**Kinesin-like protein (I79_018372), Cricetulus griseus [G3I4J2]**

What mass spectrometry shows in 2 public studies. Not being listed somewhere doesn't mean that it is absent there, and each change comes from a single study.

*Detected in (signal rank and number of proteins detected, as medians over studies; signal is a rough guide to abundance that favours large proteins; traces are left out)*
CHO-K1GS cells	no. 1500 of 4700 (1 study)
CHO-K1 cells	no. 2900 of 5000 (2 studies, 2800 to 3100)

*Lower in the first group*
stationary phase (168 h) vs exponential growth phase (96 h) [non-antibody-producing CHO-K1GS cells grown in shake-flask culture]: 2-fold (n=4)